Title: Zymomonas mobilis Sec translocon accessory complex subunit YajC (ZMO1898)

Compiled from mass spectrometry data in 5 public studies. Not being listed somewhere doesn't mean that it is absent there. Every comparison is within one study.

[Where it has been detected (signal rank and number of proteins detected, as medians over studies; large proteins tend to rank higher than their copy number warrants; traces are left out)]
cultured cells; #620 of 1500 (5 studies, 450 to 980)

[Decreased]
cell pellets of Zymomonas mobilis ZM4 expressing Caulobacter crescentus glycosyl hydrolase GH3 | cellobiose-adapted growth vs glucose growth | 3.2-fold (n=3)
cell pellets of Zymomonas mobilis ZM4 expressing Caulobacter crescentus glycosyl hydrolase GH3 | sucrose-adapted growth vs glucose growth | 1.8-fold (n=3)